# mtlF – PTS system mannitol-specific EIICB component in Staphylococcus aureus [A0A0H2XK28]

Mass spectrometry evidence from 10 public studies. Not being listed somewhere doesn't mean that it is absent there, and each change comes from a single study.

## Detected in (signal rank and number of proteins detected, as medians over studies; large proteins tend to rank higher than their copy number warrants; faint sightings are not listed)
cultured cells [no. 560 of 1300 (8 studies, middle half 440 to 840)]

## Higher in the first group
cells of Staphylococcus aureus USA300 LAC grown in TSB | 6 h vs 3 h of growth | 3.4x (n=4)
cells of Staphylococcus aureus USA300 LAC grown in TSB | 16 h vs 3 h of growth | 2.2x (n=4)
Staphylococcus aureus USA300 JE2 cultures in BHI broth | cefazolin (16 µg/mL) vs untreated | 2x (n=3)
Staphylococcus aureus JE2 (MRSA) cultures grown on agar | growth in milk vs growth on bovine serum | 2.2x (n=5)

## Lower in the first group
Staphylococcus aureus USA300 JE2 transposon mutants grown overnight in Todd Hewitt broth | Stk1 (pknB) disruption vs control sdrE disruption | 2.3x (n=4)
Staphylococcus aureus USA300 LAC wild-type cells grown in TSB | 500 µM 2,2-dipyridyl (6 h) vs untreated | 2.4x (n=3)
Staphylococcus aureus JE2 (MRSA) cultures grown on agar | growth on bovine serum vs growth on BHI | 2.3x (n=5)